protein NipSnap homolog 3A (LOC100154081) in Sus scrofa

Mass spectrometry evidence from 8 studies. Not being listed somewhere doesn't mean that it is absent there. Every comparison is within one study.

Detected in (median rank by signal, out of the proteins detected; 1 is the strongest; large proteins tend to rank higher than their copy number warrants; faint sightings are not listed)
- anterior pituitary cells | #420 of 6400 (1 study)
- granulosa cells | #920 of 3100 (1 study)
- sperm | #740 of 1700 (1 study)
- lung lower lobe | #1100 of 3200 (1 study)
- lung upper lobe | #1100 of 2900 (1 study)
- pituitary gland | #1700 of 6400 (1 study)
- airway leukocytes | #1100 of 2400 (1 study)
- lung | #1100 of 2400 (1 study)
- heart left ventricle | #900 of 1300 (1 study)
- endometrium | #2200 of 5100 (1 study)